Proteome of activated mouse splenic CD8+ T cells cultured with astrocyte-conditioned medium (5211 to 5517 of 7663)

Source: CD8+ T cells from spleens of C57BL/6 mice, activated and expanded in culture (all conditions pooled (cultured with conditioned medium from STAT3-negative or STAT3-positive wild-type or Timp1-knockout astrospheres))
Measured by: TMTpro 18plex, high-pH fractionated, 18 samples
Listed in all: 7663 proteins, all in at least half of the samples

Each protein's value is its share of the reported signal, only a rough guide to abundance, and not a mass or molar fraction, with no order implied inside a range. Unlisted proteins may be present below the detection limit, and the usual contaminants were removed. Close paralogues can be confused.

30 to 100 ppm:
9930111J21Rik1
Adgrg5
Aebp2
Akap12
Ap2s1
Arhgap10
Atp13a2
Atp5me
Becn1
Btbd1
Casp7
Ccdc127
Ccdc174
Cdk18
Ciao3
Coq8b
Creg1
Ddx11
Ddx59
Dock6
Eif4e3
Ensa
Epb41l1
Fam76a
Fbxo28
Fbxo38
Fbxo9
Fkbp7
Galnt12
Galnt6
Glrx
Gpn1
Gtf2h4
Iba57
Jaml
Jund
Kat5
Kif7
Klhdc2
L3mbtl2
Lxn
Mcur1
Med25
Metap1d
Mettl15
Mgat4a
Micall2
Mien1
Mms22l
Mon1b
Mrpl16
Mrtfa
Mtfr1l
Mul1
Ndufaf6
Nufip1
Nup42
Pask
Polr1d
Psrc1
Ptcd1
Ptgr1
Rab32
Rmi2
Rps6kb2
Rtn3
Runx2
S100a10
S100a4
Sdccag8
Sike1
Slc25a35
Srpk2
Stard7
Synj2bp
Tagln3
Tbp/Tbpl2
Tnfaip2
Tvp23b
Txn2
Ube2l6
Wdsub1
Yrdc

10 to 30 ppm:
2410002F23Rik
Abcg2
Abtb2
Acp5
Adap1
Adnp2
Aldoart2
Ambra1
Ankrd13a
Ap3s2
Ap5m1
Arfip2
Arl10
Asap1
Atp11a
Atp6v1f
Atp9a
Borcs6
Camlg
Capn7
Carhsp1
Carnmt1
Ccdc186
Ccdc97
Cdc42bpg
Cdkal1
Cdkn1b
Cdt1
Cers4
Chfr
Chmp1b1
Chtop
Cks2
Cmbl
Cnot9
Coq8a
Crebbp
Crlf2
Csrp2
Cyria
Dalrd3
Ddb2
Ddhd2
Dennd3
Dguok
Dnajc17
Dnajc21
Dnm3
Dph5
Dpp7
Dusp3
Dynll2
E2f4
Eaf1
Eif1ax
Emc10
Entpd6
Eurl
Exosc5
Extl2
Fabp3
Fam114a1
Fat1
Fbxo4
Fbxo42
Fcsk
Filip1
Gabpb2
Galnt4
Galt
Gbp11
Gid8
Gimap6
Gmeb1
Gng5
Gon7
Gprin3
Grip1
Gstt3
H2-M3
H2ac21
Ift122
Il2ra
Incenp
Ino80c
Irf8
Itgb5
Itm2c
Jup
Kansl1
Kat14
Kat2a
Kif18a
Kirrel1
Klhl7
Kmt2b
Kptn
Kti12
Lamc1
Lin7c
Lpin1
Lyrm4
Map3k2
Marchf5
Marcks
Mau2
Med19
Mettl21A
Mettl3
Mib1
Mif
Mllt1
Mospd1
Mrpl49
Mrps11
Mrps18a
Mrps21
Msmo1
Mtm1
Mtrfr
Nagpa
Nkap
Nr2c2
Nrf1
Nsd1
Nup43
Obscn
Pctp
Pde3b
Pde4dip
Pde6d
Pfkfb2
Pgam2
Phf10
Phrf1
Pik3r2
Pip4p2
Pla2g4a
Plcd1
Pnpla2
Pole3
Poll
Polr3h
Ppp3cc
Prnp
Ptbp2
Ptpre
Pyroxd2
Q9CRC3 (UPF0235 protein C15orf40 homolog)
Rab27b
Rab4a
Rab5b
Rbbp9
Rbm43
Rhbdd1
Rlim
Rmdn2
Rmnd1
Rnf121
Rnf181
Rp2
Rps27
S100a13
Sc5d
Scamp2
Scrn3
Sdhc
Sec14l1
Senp1
Sf3b5
Sfr1
Ska3
Slc30a6
Slc39a6
Slirp
Smg9
Smn1
Snx12
Spin1
Sppl2a
Srsf4
Stk11ip
Stx17
Stxbp5
Surf2
Syt4
Tbpl1
Tceanc2
Tep1
Tex30
Tfap2a
Tgfb1
Tgfbi
Timm21
Tm6sf1
Tmem161a
Tmem63a
Trbv13-3
Trmt11
Ttc8
Twsg1
Txndc15
Tysnd1
Ubac1
Ube2f
Ube2g1
Ube2j2
Uqcc1
Usf2
Usp32
Vamp4
Vhl
Wdr90
Wwox
Yap1
Zbtb20
Zdhhc6
Zfp748
Zfp97
Zmat1
Znf24
Znf319
Znf516
Znf609